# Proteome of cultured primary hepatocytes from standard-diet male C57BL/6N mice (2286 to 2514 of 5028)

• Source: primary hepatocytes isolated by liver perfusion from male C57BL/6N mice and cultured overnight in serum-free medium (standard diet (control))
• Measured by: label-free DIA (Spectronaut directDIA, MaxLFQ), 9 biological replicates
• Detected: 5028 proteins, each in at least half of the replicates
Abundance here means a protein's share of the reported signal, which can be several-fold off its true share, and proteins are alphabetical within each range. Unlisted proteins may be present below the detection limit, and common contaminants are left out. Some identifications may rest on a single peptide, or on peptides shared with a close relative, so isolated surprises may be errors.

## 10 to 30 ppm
• Abcf3 (ATP-binding cassette sub-family F member 3)
• Abhd5 (1-acylglycerol-3-phosphate O-acyltransferase ABHD5)
• Acp2 (Lysosomal acid phosphatase)
• Acyp1 (Acylphosphatase-1)
• Adss1 (Adenylosuccinate synthetase isozyme 1)
• Ahcyl1 (S-adenosylhomocysteine hydrolase-like protein 1)
• Anp32e (Acidic leucine-rich nuclear phosphoprotein 32 family member E)
• Aox1 (Aldehyde oxidase 1)
• Ap3d1 (AP-3 complex subunit delta-1)
• Apcs (Serum amyloid P-component)
• Apoh (Beta-2-glycoprotein 1)
• Appl1 (DCC-interacting protein 13-alpha)
• Araf (Serine/threonine-protein kinase A-Raf)
• Arl14ep (ARL14 effector protein)
• Arl3 (ADP-ribosylation factor-like protein 3)
• Atp6v1g1 (V-type proton ATPase subunit G 1)
• Atxn2 (Ataxin-2)
• Baiap2l1 (BAR/IMD domain-containing adapter protein 2-like 1)
• Bak1 (Bcl-2 homologous antagonist/killer)
• Bche (Cholinesterase)
• C8a (Complement component C8 alpha chain)
• Casp8 (Caspase-8)
• Cd1d1 (CD1d1 antigen)
• Cd47 (Leukocyte surface antigen CD47)
• Cds2 (Phosphatidate cytidylyltransferase 2)
• Cfb (Complement factor B)
• Chd4 (Chromodomain-helicase-DNA-binding protein 4)
• Copg2 (Coatomer subunit gamma-2)
• Coro7 (Coronin-7)
• Cox20 (Cytochrome c oxidase assembly protein COX20, mitochondrial)
• Cox7a2l (Cytochrome c oxidase subunit 7A2-like, mitochondrial)
• Crip2 (Cysteine-rich protein 2)
• Csnk2a2 (Casein kinase II subunit alpha')
• Cul3 (Cullin-3)
• Cul5 (Cullin-5)
• Cyp20a1 (Cytochrome P450 20A1)
• Cyp39a1 (24-hydroxycholesterol 7-alpha-hydroxylase)
• Cyp4f13 (Cytochrome P450 CYP4F13)
• Dctn1 (Dynactin subunit 1)
• Dctn2 (Dynactin subunit 2)
• Ddrgk1 (DDRGK domain-containing protein 1)
• Dgat1 (Diacylglycerol O-acyltransferase 1)
• Dguok (Deoxyguanosine kinase, mitochondrial)
• Dhrs7 (Dehydrogenase/reductase SDR family member 7)
• Dnajb4 (DnaJ homolog subfamily B member 4)
• Dtd2 (D-aminoacyl-tRNA deacylase 2)
• Dtx3l (E3 ubiquitin-protein ligase DTX3L)
• Dtymk (Thymidylate kinase)
• Dync1i2 (Cytoplasmic dynein 1 intermediate chain 2)
• Ecsit (Evolutionarily conserved signaling intermediate in Toll pathway, mitochondrial)
• Eea1 (Early endosome antigen 1)
• Ei24 (Etoposide-induced protein 2.4)
• Eif2b1 (Translation initiation factor eIF2B subunit alpha)
• Eif4a3 (Eukaryotic initiation factor 4A-III)
• Eif4g3 (Eukaryotic translation initiation factor 4 gamma 3)
• Elac2 (Zinc phosphodiesterase ELAC protein 2)
• Elp1 (Elongator complex protein 1)
• Enpp1 (Ectonucleotide pyrophosphatase/phosphodiesterase family member 1)
• Epha2 (Ephrin type-A receptor 2)
• Ermp1 (Endoplasmic reticulum metallopeptidase 1)
• Ero1b (ERO1-like protein beta)
• Fads2 (Acyl-CoA 6-desaturase)
• Fam107b (Protein FAM107B)
• Fam98a (Protein FAM98A)
• Flot1 (Flotillin-1)
• Fn1 (Fibronectin)
• G6pc1 (Glucose-6-phosphatase catalytic subunit 1)
• G6pdx (Glucose-6-phosphate 1-dehydrogenase X)
• Gadd45gip1 (Large ribosomal subunit protein mL64)
• Gatad2a (Transcriptional repressor p66 alpha)
• Gbf1 (Golgi-specific brefeldin A-resistance guanine nucleotide exchange factor 1)
• Gfm2 (Ribosome-releasing factor 2, mitochondrial)
• Ggact (Gamma-glutamylaminecyclotransferase)
• Glg1 (Golgi apparatus protein 1)
• Glrx (Glutaredoxin-1)
• Gm21698 (Predicted gene, 21698)
• Gm2a (Ganglioside GM2 activator)
• Gnpda1 (Glucosamine-6-phosphate deaminase 1)
• Golga2 (Golgin subfamily A member 2)
• Gopc (Golgi-associated PDZ and coiled-coil motif-containing protein)
• Grb2 (Growth factor receptor-bound protein 2)
• Gstp3 (Glutathione S-transferase)
• Gyg1 (Glycogenin-1)
• Hax1 (HCLS1-associated protein X-1)
• Hccs (Holocytochrome c-type synthase)
• Helz2 (3'-5' exoribonuclease HELZ2)
• Herc4 (Probable E3 ubiquitin-protein ligase HERC4)
• Hexb (Beta-hexosaminidase subunit beta)
• Hk3 (Hexokinase-3)
• Hmgn5 (High mobility group nucleosome-binding domain-containing protein 5)
• Hs1bp3 (HCLS1-binding protein 3)
• Hsd17b7 (3-keto-steroid reductase/17-beta-hydroxysteroid dehydrogenase 7)
• Hspa13 (Heat shock 70 kDa protein 13)
• Hspb8 (Heat shock protein beta-8)
• Idnk (Probable gluconokinase)
• Ilvbl (2-hydroxyacyl-CoA lyase 2)
• Inpp1 (Inositol polyphosphate 1-phosphatase)
• Iscu (Iron-sulfur cluster assembly enzyme ISCU)
• Itga5 (Integrin alpha-5)
• Itpr3 (Inositol 1,4,5-trisphosphate-gated calcium channel ITPR3)
• Jagn1 (Protein jagunal homolog 1)
• Jup (Junction plakoglobin)
• Kgd4 (Alpha-ketoglutarate dehydrogenase component 4)
• Kpna2 (Importin subunit alpha-1)
• Lamtor2 (Ragulator complex protein LAMTOR2)
• Lpin2 (Phosphatidate phosphatase LPIN2)
• Lrba (Lipopolysaccharide-responsive and beige-like anchor protein)
• Lrrfip1 (Leucine-rich repeat flightless-interacting protein 1)
• Lsm4 (U6 snRNA-associated Sm-like protein LSm4)
• Lsr (Lipolysis-stimulated lipoprotein receptor)
• Map7d1 (MAP7 domain-containing protein 1)
• Mcat (Malonyl-CoA-acyl carrier protein transacylase, mitochondrial)
• Metap2 (Methionine aminopeptidase 2)
• Mfn1 (Mitofusin-1)
• Mgat1 (Alpha-1,3-mannosyl-glycoprotein 2-beta-N-acetylglucosaminyltransferase)
• Mgll (Monoglyceride lipase)
• Mmgt1 (ER membrane protein complex subunit 5)
• Mov10 (Putative helicase MOV-10)
• Mrpl22 (Large ribosomal subunit protein uL22m)
• Mrpl23 (Large ribosomal subunit protein uL23m)
• Mrpl28 (Large ribosomal subunit protein bL28m)
• Mrpl44 (Large ribosomal subunit protein mL44)
• Mrpl55 (Large ribosomal subunit protein mL55)
• Mrps10 (Small ribosomal subunit protein uS10m)
• Mrps24 (Small ribosomal subunit protein uS3m)
• Mrps26 (Small ribosomal subunit protein mS26)
• Mrps33 (Small ribosomal subunit protein mS33)
• Mtif2 (Translation initiation factor IF-2, mitochondrial)
• Myh10 (Myosin-10)
• Naa10 (N-terminal amino-acid N(alpha)-acetyltransferase NatA)
• Naa25 (N-alpha-acetyltransferase 25, NatB auxiliary subunit)
• Necap1 (Adaptin ear-binding coat-associated protein 1)
• Ngly1 (Peptide-N(4)-(N-acetyl-beta-glucosaminyl)asparagine amidase)
• Nt5c2 (Cytosolic purine 5'-nucleotidase)
• Nt5c3a (Cytosolic 5'-nucleotidase 3A)
• Nudt16 (U8 snoRNA-decapping enzyme)
• Odr4 (Protein odr-4 homolog)
• Oga (Protein O-GlcNAcase)
• Ogt (UDP-N-acetylglucosamine--peptide N-acetylglucosaminyltransferase 110 kDa subunit)
• Osbpl8 (Oxysterol-binding protein-related protein 8)
• P10404 (MLV-related proviral Env polyprotein)
• Parl (Presenilin-associated rhomboid-like protein, mitochondrial)
• Pde12 (2',5'-phosphodiesterase 12)
• Pfdn6 (Prefoldin subunit 6)
• Pgm2 (Phosphopentomutase)
• Phyhd1 (Phytanoyl-CoA dioxygenase domain-containing protein 1)
• Pigk (GPI-anchor transamidase)
• Plec (Plectin)
• Plxnb2 (Plexin-B2)
• Pmvk (Phosphomevalonate kinase)
• Ppl (Periplakin)
• Ppm1g (Protein phosphatase 1G)
• Psmb10 (Proteasome subunit beta type-10)
• Psmb9 (Proteasome subunit beta)
• Psmf1 (Proteasome inhibitor PI31 subunit)
• Ptms (Parathymosin)
• Ptpmt1 (Phosphatidylglycerophosphatase and protein-tyrosine phosphatase 1)
• Q80ZQ3 (Uncharacterized protein C8orf74 homolog)
• Qpctl (Glutaminyl-peptide cyclotransferase-like protein)
• Rab5b (Ras-related protein Rab-5B)
• Rabac1 (Prenylated Rab acceptor protein 1)
• Rap2b (Ras-related protein Rap-2b)
• Rbbp9 (Serine hydrolase RBBP9)
• Rbm47 (RNA-binding protein 47)
• Rcc2 (Protein RCC2)
• Reep5 (Receptor expression-enhancing protein)
• Rfk (Riboflavin kinase)
• Rheb (GTP-binding protein Rheb)
• Rnaset2a/Rnaset2b (Ribonuclease T2-A)
• Rnmt (mRNA cap guanine-N(7) methyltransferase)
• Rragc (Ras-related GTP-binding protein C)
• Saa3 (Serum amyloid A-3 protein)
• Sart3 (Spliceosome associated factor 3, U4/U6 recycling protein)
• Sco1 (Protein SCO1 homolog, mitochondrial)
• Sec16a (Protein transport protein Sec16A)
• Sec24b (SEC24 homolog B, COPII coat complex component)
• Selenot (Thioredoxin reductase-like selenoprotein T)
• Septin10 (Septin-10)
• Serpina3g (Serine protease inhibitor A3G)
• Serpine1 (Plasminogen activator inhibitor 1)
• Setd3 (Actin-histidine N-methyltransferase)
• Sf3a1 (Splicing factor 3A subunit 1)
• Sf3b2 (Splicing factor 3B subunit 2)
• Sirt2 (NAD-dependent protein deacetylase sirtuin-2)
• Slc25a16 (Solute carrier family 25 member 16)
• Slc25a23 (Mitochondrial adenyl nucleotide antiporter SLC25A23)
• Slc25a25 (Mitochondrial adenyl nucleotide antiporter SLC25A25)
• Slc27a4 (Long-chain fatty acid transport protein 4)
• Smap1 (Stromal membrane-associated protein 1)
• Snap23 (Synaptosomal-associated protein 23)
• Snx6 (Sorting nexin-6)
• Srd5a1 (3-oxo-5-alpha-steroid 4-dehydrogenase)
• St3gal4 (CMP-N-acetylneuraminate-beta-galactosamide-alpha-2,3-sialyltransferase 4)
• Stam2 (Signal transducing adapter molecule 2)
• Stim1 (Stromal interaction molecule 1)
• Stk38 (Serine/threonine-protein kinase 38)
• Stx5 (Syntaxin-5)
• Supt16h (FACT complex subunit SPT16)
• Tada2b (Transcriptional adaptor 2B)
• Tbk1 (Serine/threonine-protein kinase TBK1)
• Tigar (Fructose-2,6-bisphosphatase TIGAR)
• Timm29 (Mitochondrial import inner membrane translocase subunit Tim29)
• Tiprl (TIP41-like protein)
• Tjp3 (Tight junction protein ZO-3)
• Tmed5 (Transmembrane emp24 domain-containing protein 5)
• Tmem70 (Transmembrane protein 70, mitochondrial)
• Tmx1 (Thioredoxin-related transmembrane protein 1)
• Tpk1 (Thiamine pyrophosphokinase 1)
• Tprkb (EKC/KEOPS complex subunit Tprkb)
• Trabd (TraB domain-containing protein)
• Tuba1c (Tubulin alpha-1C chain)
• Txndc17 (Thioredoxin domain-containing protein 17)
• Uba3 (NEDD8-activating enzyme E1 catalytic subunit)
• Uba6 (Ubiquitin-like modifier-activating enzyme 6)
• Ube2g1 (Ubiquitin-conjugating enzyme E2 G1)
• Ube4a (Ubiquitin conjugation factor E4)
• Uck1 (Uridine-cytidine kinase)
• Urad (2-oxo-4-hydroxy-4-carboxy-5-ureidoimidazoline decarboxylase)
• Usp19 (Ubiquitin carboxyl-terminal hydrolase 19)
• Vps26c (Vacuolar protein sorting-associated protein 26C)
• Vps36 (Vacuolar protein-sorting-associated protein 36)
• Vps45 (Vacuolar protein sorting-associated protein 45)
• Wasf2 (Actin-binding protein WASF2)
• Wbp2 (WW domain-binding protein 2)
• Xrcc5 (X-ray repair cross-complementing protein 5)
• Ybx3 (Y-box-binding protein 3)
• Zbtb8os (Protein archease)
• Zc3h15 (Zinc finger CCCH domain-containing protein 15)
• Zzef1 (Zinc finger ZZ-type and EF-hand domain-containing protein 1)